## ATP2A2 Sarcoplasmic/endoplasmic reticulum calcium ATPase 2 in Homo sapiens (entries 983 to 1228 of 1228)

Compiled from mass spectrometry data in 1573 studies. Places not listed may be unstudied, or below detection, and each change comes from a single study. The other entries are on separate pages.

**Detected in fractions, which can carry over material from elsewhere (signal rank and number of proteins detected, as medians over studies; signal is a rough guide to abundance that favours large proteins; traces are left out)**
lung, extracellular vesicles	#260 of 1800 (1 study)
H69AR cells, membranes	#180 of 830 (1 study)
cerebral cortex, synaptosomes	#180 of 840 (1 study)
kidney organoids, extracellular matrix	#370 of 3500 (1 study)
HFFF-TERT fibroblasts, cell surface	#270 of 1900 (2 studies, 240 to 300)
MIA PaCa-2 cells, cell surface	#230 of 1300 (1 study)
IMR-90 cells, lysosomes	#230 of 1300 (1 study)
fetal cortex cerebroids, cellular CHAPS-soluble fraction	#330 of 2700 (1 study)
SH-SY5Y cells, cell surface	#300 of 2300 (1 study)
MM.1S cells, cell surface	#340 of 2900 (1 study)
trophectoderm stem cells, extracellular vesicles	#300 of 2300 (1 study)
MCF-7 cells, extracellular vesicles	#250 of 1500 (2 studies, 180 to 320)
RPE-1 cells, cell-derived extracellular matrix	#220 of 1200 (1 study)
lung fibroblasts, extracellular matrix	#190 of 850 (1 study)
foreskin fibroblasts, cytoplasm	#500 of 5900 (1 study)
Jurkat cells, SMA-resistant membranes	#250 of 1500 (1 study)
SEM cells, cell surface	#320 of 2400 (1 study)
PC-3 cells, extracellular vesicles	#400 of 3600 (1 study)
BEL-1 cells, cell surface	#320 of 2300 (1 study)
Jurkat cells, nucleus	#290 of 1900 (1 study)
iPSC-derived astrocytes, extracellular vesicles (Homo sapiens with JC polyomavirus)	#410 of 3600 (1 study)
liver, low-speed pellet	#420 of 3600 (1 study)
MOLM-13 cells, mitochondria	#320 of 2100 (1 study)
K562 cells, NP-40-soluble fraction	#520 of 5400 (1 study)
retina, RIPA buffer extract	#480 of 4600 (1 study)
OVCAR-8 cells, cell surface	#260 of 1300 (1 study)
trophectoderm stem cells, cell surface	#240 of 1000 (1 study)
HEK293F cells, cytoplasm	#580 of 5700 (1 study)
Huh7 cells, polysomes	#240 of 990 (1 study)
substantia nigra pars compacta, neuromelanin granules	#270 of 1200 (1 study)
U2OS cells, mitochondria-enriched membranes	#490 of 3900 (1 study)
16HBE14o- cells, microvesicles (Homo sapiens with Mycobacteroides abscessus)	#530 of 4500 (1 study)
BEAS-2B cells, cytoplasm	#490 of 3800 (1 study)
dermal fibroblasts, extracellular matrix	#300 of 1400 (1 study)
REH cells, cell surface	#380 of 2300 (1 study)
TOM-1 cells, cell surface	#390 of 2300 (1 study)
cerebral cortex, insoluble fraction	#280 of 1200 (1 study)
Huh7 cells, polysomes (Homo sapiens with Dengue virus)	#240 of 880 (1 study)
HEK293 cells, chromatin	#550 of 4500 (1 study)
Huh7 cells, polysomes (Homo sapiens with Zika virus)	#260 of 960 (1 study)
HEK293 cells, nucleoplasm	#510 of 3700 (2 studies, 420 to 600)
U2OS cells, mitochondrial membranes	#510 of 3600 (1 study)
vascular smooth muscle cells, extracellular vesicles	#520 of 3900 (1 study)
primary NK cells, extracellular vesicles	#350 of 1700 (1 study)
ARPE-19 cells, early endosomes	#430 of 2600 (1 study)
SUP-B15 cells, cell surface	#430 of 2300 (1 study)
umbilical vein endothelial cells, mitochondria (Homo sapiens with Acinetobacter baumannii)	#450 of 2600 (1 study)
HL-60 cells, SMA-resistant membranes	#340 of 1400 (1 study)
Huh7 cells, polysomes (Homo sapiens with Poliovirus)	#290 of 990 (1 study)
HAP1 cells, nucleus	#450 of 2400 (1 study)
P493-6 cells, membranes	#480 of 2700 (1 study)
hemodialysis filter membrane eluate, eluate	#300 of 1000 (1 study)
H1299 cells, nuclear inclusions	#540 of 3300 (1 study)
pancreatic cancer stem cells, culture medium	#350 of 1400 (1 study)
iPSC-derived astrocytes, extracellular vesicles	#570 of 3600 (1 study)
substantia nigra, synaptosomes	#310 of 1100 (1 study)
pancreatic stellate cells, cell surface	#400 of 1800 (1 study)
HBEC34-KT cells, culture medium	#690 of 5000 (1 study)
breast cancer bone metastatic cells, Dact1 condensates	#320 of 1100 (1 study)
breast adipose tissue, extracellular vesicles	#470 of 2300 (1 study)
naive pluripotent stem cells, chromatin	#750 of 5600 (1 study)
bronchial epithelial cells, mucus	#650 of 4000 (1 study)
HEK293 cells, polysome fractions 11-20	#520 of 2300 (1 study)
ascites, extracellular vesicles	#430 of 1500 (1 study)
foreskin fibroblasts, nucleus	#760 of 4500 (1 study)
frontal cortex, sarkosyl-insoluble fraction	#530 of 2100 (1 study)
MDA-MB-231 cells, extracellular vesicles	#480 of 1800 (3 studies, 210 to 510)
cerebral cortex, sarkosyl-insoluble fraction	#500 of 1800 (1 study)
KG-1a cells, SMA-resistant membranes	#610 of 2700 (1 study)
substantia nigra, neuromelanin granules	#500 of 1800 (1 study)
appendix, lysosome-enriched fraction	#550 of 2100 (1 study)
HEK293F cells, sucrose cushion pellet	#560 of 2000 (1 study)
hippocampus, RIPA buffer extract	#810 of 4200 (1 study)
HEK293F cells, nucleus	#910 of 5100 (1 study)
nasal epithelial cells, mucus	#820 of 4000 (1 study)
KBM-7 cells, chromatin	#750 of 3200 (1 study)
Jurkat cells, extracellular vesicles	#910 of 4600 (1 study)
LNCaP cells, extracellular vesicles	#860 of 3800 (1 study)
U2OS cells, nucleus	#770 of 3100 (1 study)
brain microvascular endothelial cells, extracellular vesicles	#770 of 2900 (1 study)
U2OS cells, chromatin	#980 of 4400 (2 studies, 730 to 1200)
MOLM-14 cells, extracellular vesicles	#830 of 2800 (1 study)
SU-DHL-5 cells, chromatin	#930 of 3400 (1 study)
retina, lysis buffer extract	#1200 of 4400 (1 study)
MDA-MB-231 cells, cytosol	#1200 of 4200 (1 study)
BLaER1 cells, chromatin	#1300 of 4800 (1 study)
IMR-90 cells, soluble fraction	#1900 of 7100 (1 study)

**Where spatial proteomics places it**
endoplasmic reticulum	U2OS cells, Flp-In 293 cells, MRC-5 cells, HFFF2 cells, liver, HEK293 cells, SGBS adipocytes, THP-1 cells, iNeurons, CFBE41o- cells, A549 cells

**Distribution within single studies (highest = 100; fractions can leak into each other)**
biliary tract cancer cell lines 100, upper aerodigestive tract cancer cell lines 67, thyroid cancer cells 55, urinary tract cancer cells 51, down to haematopoietic and lymphoid cancer cell lines 24
EBV B lymphoblastoid cells cell surface 100, RS4;11 cells cell surface 96, KOPN-8 cells cell surface 87, BV-173 cells cell surface 84, down to SUP-B15 cells cell surface 49
HL-60 cells 100, NB4 cells 79, ML-2 cells 74, SET-2 cells 54, down to SKM-1 cells 18
SK-MEL-3 cells 100, RPMI-7951 cells 92, SH-4 cells 84, G-361 cells 57, down to SK-MEL-1 cells 40
SU.86.86 cells 100, TT cells 100, COR-L24 cells 78, KYSE-270 cells 29
AsPC-1 cells 100, PL45 cells 70, Hs 766T cells 59, MIA PaCa-2 cells 4
fractions of trophectoderm stem cells: nanovesicles 100, whole 39, extracellular vesicles 23
CAL-33 cells 100, SK-N-AS cells 54, Jurkat cells 40, HEK293T cells 36
adipocytes 100, stromal vascular fraction 57, white adipose tissue 49
PLC/PRF/5 cells 100, HuH-1 cells 64, SNU-182 cells 63, Huh7 cells 62, down to HuH-6 cells 44
AsPC-1 cells 100, Panc 10.05 cells 62, PANC-1 cells 49, SW1990 cells 48, down to MIA PaCa-2 cells 28
A549 cells 100, GAMG cells 34, LNCaP cells 33, HepG2 cells 31, down to Jurkat cells 17
PLC/PRF/5 cells 100, HuH-1 cells 65, SNU-182 cells 63, Huh7 cells 62, down to Huh-6 cells 44
astrocytes 100, GIN28 cells 68, GIN8 cells 53, GIN31 cells 47
T47D cells mitochondria 100, MDA-MB-231 cells mitochondria 19, MCF-12F cells mitochondria 14
MCF10A cells 100, MDA-MB-231 cells 57, BT-549 cells 41
fractions of HEK293T cells: REEP5-positive ER membrane vesicles 100, microsomes 10, whole 4
fractions of HEK293T cells: SEC61b-positive ER membrane vesicles 100, microsomes 18, whole 7
fractions of MDA-MB-231 cells: motile vesicles 100, blebbisomes 71, large extracellular vesicles 67, small extracellular vesicles 4

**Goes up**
human 1BR3-hTERT immortalized fibroblasts | 6 Gy irradiation (48 h) vs untreated, in PBRM1 knockout cells | 1.3x (n=2)
human A549 lung carcinoma cells (lysate) | actinomycin D + nutlin-3a vs untreated | 2.3x (n=3)
human ASC/TERT1 adipose-derived mesenchymal stem cells carrying an empty vector | osteogenic induction for 14 days vs growth medium (day 0), mock control cells | 3.1x (n=3)
primary B cells isolated from human peripheral blood and cultured | EBV infection (2 days) vs uninfected | 1.7x (n=3)
primary B cells isolated from human peripheral blood and cultured | EBV infection (4 days) vs uninfected | 2.5x (n=3)
primary B cells isolated from human peripheral blood and cultured | EBV infection (7 days) vs uninfected | 2.7x (n=3)
primary B cells isolated from human peripheral blood and cultured | EBV infection (14 days) vs uninfected | 3.2x (n=3)
primary B cells isolated from human peripheral blood and cultured | EBV infection (28 days) vs uninfected | 3.6x (n=3)
human bone marrow-derived mesenchymal stromal cells expanded in culture | adipogenic differentiation (14 days) vs undifferentiated | 2.1x (n=5)
primary chronic lymphocytic leukemia B cells from peripheral blood of patients, cultured ex vivo | 96 h after BCR stimulation vs before stimulation | 2.5x (n=6)
10-week cortical organoids differentiated from human induced pluripotent stem cells vs human induced pluripotent stem cells (UCLiOO017-A-1 line) | cortical organoids (IDMA medium) vs undifferentiated iPSCs | 2.6x (n=3)
10-week cortical organoids differentiated from human induced pluripotent stem cells vs human induced pluripotent stem cells (UCLiOO017-A-1 line) | cortical organoids (BrainPhys medium) vs undifferentiated iPSCs | 3.3x (n=3)
cultured human cells (FamC set) | Torin plus ATR inhibitor vs Torin alone | 1.4x (n=4)
human neocortex-derived neuroepithelial stem cell cultures | 30 days of differentiation vs undifferentiated stem cells | 1.9x (n=3)
human neocortex-derived neuroepithelial stem cell cultures | 60 days of differentiation vs undifferentiated stem cells | 2.3x (n=3)
human neocortex-derived neuroepithelial stem cell cultures | 90 days of differentiation vs undifferentiated stem cells | 1.9x (n=3)
human neocortex-derived neuroepithelial stem cell cultures | 120 days of differentiation vs undifferentiated stem cells | 1.8x (n=2)
pan-cytokeratin-positive keratinocytes laser-microdissected from FFPE skin biopsies of people | toxic epidermal necrolysis vs healthy skin | 1.9x (n=5)
human EW-7 Ewing sarcoma cells with doxycycline-inducible EWSR1-FLI1 shRNA | doxycycline-induced EWSR1-FLI1 knockdown vs untreated | 1.5x (n=3)
culture medium of human HaCaT keratinocytes | V8 protease (24 h) vs vehicle control | 5.8x (n=5)
human HCT116 colorectal cancer cells | BRG1 knockout after 8 months vs early time point | 1.3x (n=2)
human HCT116 colorectal cancer cells | CSC-enriched spheroids in serum-free 3D culture vs adherent parental cells in serum-containing medium | 1.6x (n=3)
human Flp-In T-REx HEK293 cells inducibly expressing V5-FLAG-tagged GCase or empty vector | E326K GCase overexpression vs empty vector | 1.3x (n=2)
human HEK293T cells | MG132 vs DMSO in complete medium | 2.8x (n=4)
human HEK293T cells | MG132 vs DMSO in cysteine-free medium | 2.8x (n=4)
human HT-1080 fibrosarcoma cells | miR-940 overexpression vs control pre-miR transfection | 1.5x (n=4)
H9 human embryonic stem cells differentiating into induced neurons by NGN2 induction | day 2 vs day 0 of neuronal differentiation | 1.3x (n=2)
H9 human embryonic stem cells differentiating into induced neurons by NGN2 induction | day 10 vs day 0 of neuronal differentiation | 1.4x (n=2)
H9 human embryonic stem cells differentiating into induced neurons by NGN2 induction | day 12 vs day 0 of neuronal differentiation | 1.4x (n=2)
day-12 induced neurons derived from human H9 embryonic stem cells | ATG12 knockout vs wild type | 1.5x (n=3)
day-12 induced neurons derived from human H9 embryonic stem cells | Torin vs untreated, in quintuple ER-phagy receptor knockout | 1.3x (n=3)
human induced pluripotent stem cells 201B7 vs human dermal fibroblasts HDF1388 in culture | iPSC 201B7 vs parental dermal fibroblasts | 82x (n=3)
laser-microdissected inner epidermis (excluding stratum corneum) of human skin biopsies | lesional vs non-lesional skin of psoriasis patients | 1.5x (n=8)
laser-microdissected inner epidermis (excluding stratum corneum) of human skin biopsies | lesional psoriasis skin vs healthy control skin | 1.7x (n=8)
small extracellular vesicles from the supernatant of human iPSC-derived astrocytes | JC polyomavirus infection (day 21) vs mock infection | 1.6x (n=4)
small extracellular vesicles from the supernatant of human iPSC-derived astrocytes | JC polyomavirus infection (day 28) vs mock infection | 1.7x (n=4)
small extracellular vesicles from the supernatant of human iPSC-derived astrocytes | TNFα and IL-1β stimulation (14 days) vs unstimulated | 2.2x (n=5)
human iPSC-derived cardiomyocytes | day 60 vs day 5 of maturation, wild type | 10x (n=3)
human iPSC-derived cardiomyocytes | day 60 vs day 5 of maturation, cTnC D65A mutant | 8.5x (n=3)
human induced pluripotent stem cells differentiated into keratinocytes in culture | day 17 of differentiation vs day 0 | 1.6x (n=5)
human NGN3-inducible iPSC-derived neurons (NGN3m line) differentiated in culture | day 5 vs day 0 of doxycycline-induced NGN3 differentiation | 2.1x (n=3)
human Ff-I01 iPSCs differentiated into hepatocyte-like cells in 2D culture | day 4 of differentiation vs day 0 iPSCs | 2.8x (n=2)
human Ff-I01 iPSCs differentiated into hepatocyte-like cells in 2D culture | day 7 of differentiation vs day 0 iPSCs | 2.9x (n=3)
human Ff-I01 iPSCs differentiated into hepatocyte-like cells in 2D culture | day 9 of differentiation vs day 0 iPSCs | 2.5x (n=3)
human Ff-I01 iPSCs differentiated into hepatocyte-like cells in 2D culture | day 11 of differentiation vs day 0 iPSCs | 2.8x (n=3); this study has 3 more such comparisons
lysosomes isolated by Lyso-IP from human K562 CRISPRi cells (total lysosomal extract) | ATP6V1E1 knockdown vs non-targeting control | 1.4x (n=3)
immortalized human KM155C25 skeletal muscle satellite cells | differentiation day 3 (72 h) vs proliferating myoblasts (day -1) | 1.7x (n=3)
immortalized human KM155C25 skeletal muscle satellite cells | differentiation day 4 (96 h) vs proliferating myoblasts (day -1) | 1.7x (n=3)
monocyte-derived myeloid cells from healthy human blood donors vs monocytes from healthy human blood donors | M1 macrophages vs monocytes | 3.2x (n=3)
monocyte-derived myeloid cells from healthy human blood donors vs monocytes from healthy human blood donors | M2 macrophages vs monocytes | 2.7x (n=3)
human MDA-MB-231 breast cancer cells | palbociclib (7 days) vs DMSO, in serum-containing medium | 1.4x (n=2)
human MDA-MB-231 breast cancer cells | palbociclib (7 days) vs DMSO, serum-free medium for the last 24 h | 1.3x (n=3)
mitochondria isolated from COX4I1-knockout human MOLM-13 leukemia cells | wild-type COX4I1 cDNA vs empty vector | 1.3x (n=3)
primary human myotubes differentiated in culture from skeletal muscle myoblasts in serum-free medium | IGF1 supplementation vs none, day 3 of differentiation | 1.6x (n=4)
primary human myotubes differentiated in culture from skeletal muscle myoblasts in serum-free medium | IGF1 supplementation vs none, day 5 of differentiation | 1.6x (n=4)
primary human myotubes differentiated in culture from skeletal muscle myoblasts in serum-free medium | IGF1 supplementation vs none, day 8 of differentiation | 1.6x (n=4)
primary human myotubes differentiated in culture from skeletal muscle myoblasts in serum-free medium | IGF1 supplementation vs none, day 9 of differentiation | 1.6x (n=4); this study has 2 more such comparisons
pancreatic cells differentiated in vitro from human embryonic stem cell line HUES8 | day 59 duct-like organoids vs day 13 pancreatic progenitors | 1.8x (n=3)
in vitro differentiated human SGBS adipocytes | 10 µM TBBPA vs DMSO (8 days) | 1.6x (n=4)
human SH-SY5Y neuroblastoma cells | retinoic acid in 10% FBS for 6 days vs undifferentiated | 2.8x (n=3)
human SH-SY5Y neuroblastoma cells | differentiation for 10 days vs undifferentiated, wild type | 1.5x (n=3)
full-thickness skin biopsies from leg wounds of healthy older adults | 7 days after wounding vs 1 day after wounding | 1.3x (n=14)
patient-derived SU-DIPGXIII diffuse midline glioma cells | FB23-2 (8 µM, 24 h) vs DMSO | 2.3x (n=3)
human SW620 colorectal cancer cells | oxaliplatin vs untreated, both with scramble siRNA | 1.8x (n=3)
human SW620 colorectal cancer cells | oxaliplatin vs untreated, both with OGT knockdown | 1.6x (n=3)
in vitro stimulated primary human T cells | chronic vs acute stimulation at day 6 | 1.6x (n=3)
PMA-differentiated human THP-1 macrophages vs human THP-1 cells | PMA-differentiated M0 macrophages vs undifferentiated THP-1 monocytes | 1.8x (n=3)
human U1 promonocytic cells latently infected with HIV-1 | prostratin vs untreated | 1.4x (n=3)
human U1 promonocytic cells latently infected with HIV-1 | DON plus prostratin vs untreated | 1.3x (n=3)
human U937 promonocytic cells | DON plus prostratin vs untreated | 1.3x (n=3)

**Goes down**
high-abundance-protein-depleted serum from adult humans | COVID-19 patients vs healthy controls | 1.4x (n=7)
human BT-549 breast cancer cells vs human MCF-10A breast epithelial cells | BT-549 triple-negative breast cancer cells vs non-tumorigenic MCF-10A cells | 2.4x (n=9)
human Calu-3 cells | SARS-CoV-2 infection (24 h) vs mock | 1.3x (n=3)
cultured human cells (FamC set) | Torin vs DMSO | 1.5x (n=4)
cultured human cells (FamB set) | Torin vs DMSO | 1.3x (n=4)
normal human dermal fibroblasts cultured in vitro | conversion into adipocyte-like cells vs non-converted fibroblasts | 1.7x (n=6)
nuclear fraction of primary human foreskin fibroblasts | HSV-1 RF (3 h) vs mock | 1.6x (n=3)
human HT-29 colorectal adenocarcinoma cells | 25 µM mitragynine (24 h) vs DMSO vehicle | 2x (n=5)
human H9 embryonic stem cell-derived induced neurons at day 12 of differentiation | FAM134C-GFP rescue vs double knockout without rescue | 1.3x (n=3)
human JeKo-1 mantle cell lymphoma cells with CRISPR activation | RNF19B activation vs non-targeting control, both after CTL019 CAR-T cells | 1.6x (n=3)
human K029A melanoma cells | chronic BRAF-inhibitor resistant vs parental, both DMSO-treated | 1.5x (n=3)
human LM3 hepatocellular carcinoma cells | MALAT1 knockdown vs negative control | 1.6x (n=3)
human MCF7 breast cancer cells | miR-200c knockout vs wild type, both treated with 5 µM doxorubicin for 6 h | 1.7x (n=3)
human MDA-MB-231 breast cancer cells vs human MCF-10A breast epithelial cells | MDA-MB-231 triple-negative breast cancer cells vs non-tumorigenic MCF-10A cells | 1.7x (n=9)
WHO grade I meningioma tumour tissue from patients | formalin-fixed paraffin-embedded vs fresh frozen preservation | 1.6x (n=8)
human MRC-5 lung fibroblast cells | baicalein vs control, both stimulated with TGF-β1 | 1.6x (n=3)
right ventricular myocardium of human hearts | HFrEF without right ventricular dysfunction vs non-failing donor hearts | 1.6x (n=10)
right ventricular myocardium of human hearts | HFrEF with right ventricular dysfunction vs non-failing donor hearts | 1.8x (n=10)
sonicate fluid from arthroplasty components removed at revision surgery from people | periprosthetic joint infection vs non-infectious arthroplasty failure | 1.7x (n=24)
chromatin fraction of human U2OS cells | H2O2 (60 min) vs untreated | 1.7x (n=4)

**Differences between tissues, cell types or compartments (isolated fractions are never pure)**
Homo sapiens extracellular vesicles | adipocyte-fraction EVs vs stromal vascular fraction EVs | 3.6x higher (n=11)
Homo sapiens | primary adipocytes vs stromal vascular fraction | 1.7x higher (n=7)
extracellular vesicles isolated by density gradient from postmortem brain tissue of individuals with Alzheimer's disease | density fraction 4 (endo-lysosomal-enriched EVs) vs fraction 1 (plasma membrane-enriched EVs) | 3x higher (n=8)
extracellular vesicles isolated by density gradient from postmortem brain tissue of individuals with Alzheimer's disease | density fraction 7 (mitochondria-enriched EVs) vs fraction 4 (endo-lysosomal-enriched EVs) | 1.5x higher (n=8)
extracellular vesicles isolated by density gradient from postmortem brain tissue of individuals with Alzheimer's disease | density fraction 8 vs fraction 1 | 3.7x higher (n=5)
FACS-sorted T cell populations from peripheral blood of healthy adult volunteers | MAIT cells vs non-MAIT CD8+ T cells | 2x higher (n=3)
Homo sapiens CD4+ T cells | membrane/organelle fraction vs cytosol, resting cells | 4.9x higher (n=3)
Homo sapiens cultured cells | nucleus vs cytoplasm in mock-infected cells | 4.6x lower (n=4)
Homo sapiens | cultured fibroblasts vs cultured keratinocytes | 2.6x lower (n=5)
Homo sapiens | embryonic stem cells vs foreskin fibroblasts | 1.6x lower (n=3)
laser-capture microdissected formalin-fixed lung tissue from humans | fibroblastic foci vs IPF alveoli | 2.3x higher (n=12)
Homo sapiens | fibroblasts vs iPSCs | 1.3x higher (n=3)
human HEK293T cells expressing cleavable epitope-tagged REEP5 | microsomes vs cell lysate | 2.4x higher (n=3)
human HEK293T cells expressing cleavable epitope-tagged SEC61b | microsomes vs cell lysate | 2.2x higher (n=3)
Homo sapiens | HT-29 cells vs iPSCs | 1.5x higher (n=3)
Homo sapiens | Huh-7 Lunet hepatoma cells vs HEK293 cells | 2.1x higher (n=4)
extracellular vesicles from conditioned medium of human Jurkat cells | 100,000 g pellet vs 10,000 g pellet | 2x lower (n=3)
Homo sapiens | liver sinusoidal endothelial cells vs hepatocytes | 2.4x lower (n=3)
Homo sapiens | low-density vs normal-density neutrophils, both from G-CSF-treated donors | 2.4x higher (n=6)
extracellular vesicles from human MDA-MB-231 breast cancer cells | MoVes vs small EVs | 24x higher (n=3)
Homo sapiens | stroma vs tumor epithelium | 1.6x lower (n=15)
Homo sapiens | PC3 vs 22RV1 cells, both vehicle controls in full medium | 2.5x higher (n=2)
Homo sapiens | regulatory T cells vs conventional CD4+ T cells | 1.6x higher (n=3)
Homo sapiens | SCC-25 cells vs HSC-6 cells | 1.6x higher (n=3)
Homo sapiens skeletal muscle | type II vs type I fibers, before training | 28x lower (n=12)
Homo sapiens skeletal muscle | type II vs type I fibers, before training | 19x lower (n=12)
human SW480 colorectal cancer cells | small extracellular vesicles vs cell lysate | quantified only in SW480 lysate (n=3)
human SW480 colorectal cancer cells | small membrane-bound remnants vs cell lysate | 2x lower (n=3)
human SW620 colorectal cancer cells | large extracellular vesicles vs cell lysate | 5.7x lower (n=3)
Homo sapiens trophectoderm stem cells | extruded nanovesicles vs whole cell lysate | 2.2x higher (n=5)
Homo sapiens trophectoderm stem cells | extracellular vesicles vs whole cell lysate | 1.6x lower (n=6)
Homo sapiens | type 2 vs type 1 fibres, before training | 11x lower (n=5)
laser-microdissected formalin-fixed post-mortem human brain tissue | white matter vs cortex in control brain | 2.7x lower (n=3)

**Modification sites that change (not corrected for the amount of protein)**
K169 ubiquitylation (GlyGly on lysine) (P16615): left atrial appendage tissue of patients undergoing cardiac valve surgery | atrial fibrillation vs sinus rhythm | 1.6x lower (n=3)
K204 acetylation (P16615): human HAP1 cells | HDAC3 knockout with catalytically inactive HDAC3 vs wild type | 1.4x lower (n=3)
S186 phosphorylation (P16615): human cardiac myocytes (HCM) in culture | 10% serum (10 min) vs untreated | 7.4x lower (n=4)
S335 phosphorylation (P16615): human DLD-1 cells | 10% serum (10 min) vs untreated | 73x lower (n=4)
S38 phosphorylation (P16615): human BT-474 cells | 10% serum (10 min) vs untreated | 2x lower (n=4)
S663 phosphorylation (P16615): human 5637 bladder cancer cells | hypoxia and glucose deprivation vs normoxia and glucose-replete | 1.8x higher (n=3)
S663 phosphorylation (P16615): human 59M ovarian cancer cells | CT45 siRNA vs control siRNA, untreated | 1.7x lower (n=4)
S663 phosphorylation (P16615): left ventricle myocardium of adult humans | advanced heart failure vs non-failing control | 2.1x lower (n=8)
S663 phosphorylation (P16615): human pancreatic ductal adenocarcinoma cells | copanlisib plus subasumstat (24 h) vs vehicle control (24 h) | 1.5x higher (n=3)
S663 phosphorylation (P16615): human RPE-1 retinal pigment epithelial cells | DYRK1A(WT)-SFB overexpression vs parental | 1.6x higher (n=4)
S663 phosphorylation (P16615): human RPE-1 retinal pigment epithelial cells | kinase-dead DYRK1A(K188R)-SFB vs wild-type DYRK1A-SFB overexpression | 1.6x lower (n=4)
S663 phosphorylation (P16615): differentiated human SGBS adipocytes at day 12 | 2 µM rosiglitazone vs solvent control | 1.9x lower (n=4)
S663 phosphorylation (P16615): human pluripotent stem cells differentiating into cerebral organoids | 4 days vs 0 min of differentiation | 1.5x higher (n=4)
S663 phosphorylation (P16615): human pluripotent stem cells differentiating into cerebral organoids | 8 days vs 0 min of differentiation | 1.7x higher (n=4)
S663 phosphorylation (P16615): human SW-480 colorectal adenocarcinoma cells | LB-100 (4 µM, 12 h) vs untreated | 1.6x lower (n=4)
T499 phosphorylation (P16615): human SW-480 colorectal adenocarcinoma cells | LB-100 (4 µM, 12 h) vs untreated | quantified only in LB-100 (n=4)